# Os01g0851700 – Alpha-1,4 glucan phosphorylase, Oryza sativa [Q8LQ33]

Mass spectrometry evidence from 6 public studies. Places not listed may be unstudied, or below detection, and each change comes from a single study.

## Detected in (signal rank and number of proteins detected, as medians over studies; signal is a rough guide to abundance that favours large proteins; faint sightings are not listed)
  leaf [no. 600 of 6800 (4 studies, 240 to 1400)]
  shoot (Oryza sativa with Rhizoctonia solani) [no. 630 of 4300 (1 study)]
  shoot [no. 710 of 4300 (1 study)]
  seed [no. 880 of 6000 (1 study)]
  seedling [no. 930 of 4200 (1 study)]

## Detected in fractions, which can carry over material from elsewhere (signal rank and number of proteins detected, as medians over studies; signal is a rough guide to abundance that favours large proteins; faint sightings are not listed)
  shoot, extracellular vesicles [no. 910 of 3900 (1 study)]

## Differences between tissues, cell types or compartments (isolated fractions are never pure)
  Oryza sativa | seed vs leaf | 2.1-fold higher (n=3)